Escherichia coli ymdF, Uncharacterized protein YmdF [P56614]

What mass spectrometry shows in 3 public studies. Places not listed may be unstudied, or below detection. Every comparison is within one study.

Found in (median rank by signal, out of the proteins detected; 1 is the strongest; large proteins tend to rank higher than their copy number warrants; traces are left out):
- biofilm (Proteus mirabilis with Escherichia coli with Enterococcus faecalis) — #1700 of 5700 (1 study)
- biofilm (Proteus mirabilis with Escherichia coli) — #2400 of 5300 (1 study)

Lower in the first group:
- Escherichia coli K-12 cells growing in LB | 45 min outgrowth vs stationary phase (0 min) | 18-fold (n=2)
- Escherichia coli K-12 cells growing in LB | 90 min outgrowth vs stationary phase (0 min) | quantified only in 0 min (n=2)
- engineered formatotrophic Escherichia coli K4 strains carrying the mevalonate pathway plasmid | K4M* strain vs K4e parental strain, during mevalonate production | quantified only in K4e parent (n=4)
- engineered formatotrophic Escherichia coli K4 strains carrying the mevalonate pathway plasmid | evolved K4Me1 vs K4e parental strain, during mevalonate production | quantified only in K4e parent (n=4)
- engineered formatotrophic Escherichia coli K4 strains carrying the mevalonate pathway plasmid | evolved K4Me2 vs K4e parental strain, during mevalonate production | quantified only in K4e parent (n=4)